mpl UDP-N-acetylmuramate--L-alanyl-gamma-D-glutamyl-meso-2,6-diaminoheptandioate ligase, Pseudomonas aeruginosa

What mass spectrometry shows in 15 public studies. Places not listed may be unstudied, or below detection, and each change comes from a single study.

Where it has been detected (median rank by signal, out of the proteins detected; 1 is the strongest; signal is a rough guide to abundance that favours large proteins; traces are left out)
• pellicle biofilm  #220 of 1800 (1 study)
• cultured cells (Pseudomonas aeruginosa with Pseudomonas phage WCHPA-P1)  #790 of 3400 (1 study)
• cultured cells  #1000 of 2800 (13 studies, middle half 1000 to 1200)
• cultured cells (Pseudomonas aeruginosa with Pseudomonas phage phiKZ)  #1100 of 3000 (2 studies, 960 to 1200)
• intracellular in epithelial cells (Pseudomonas aeruginosa with Homo sapiens)  #2600 of 4200 (1 study)